# Bacteroides thetaiotaomicron Putative cell surface protein (BT_4299)

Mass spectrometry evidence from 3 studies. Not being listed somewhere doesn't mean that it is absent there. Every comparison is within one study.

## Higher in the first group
- Bacteroides thetaiotaomicron VPI-5482 cultures in minimal medium; egg-white protein vs glucose as sole carbon source: quantified only in Egg white (n=3)
- Bacteroides thetaiotaomicron VPI-5482 cultures in minimal medium; mucin vs glucose as sole carbon source: quantified only in Mucin (n=3)
- Bacteroides thetaiotaomicron VPI-5482 cultures in minimal medium; egg-white protein vs yeast protein as sole carbon source: 7.7x (n=4)
- whole cells of Bacteroides thetaiotaomicron VPI-5482; rokA deletion in ppGpp0 background vs ppGpp0 alone: 290x (n=6)

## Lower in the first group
- outer membrane vesicles from cultures of Bacteroides thetaiotaomicron VPI-5482; glucose-6-phosphate dehydrogenase (BT1221) deletion vs wild type: 15x (n=5)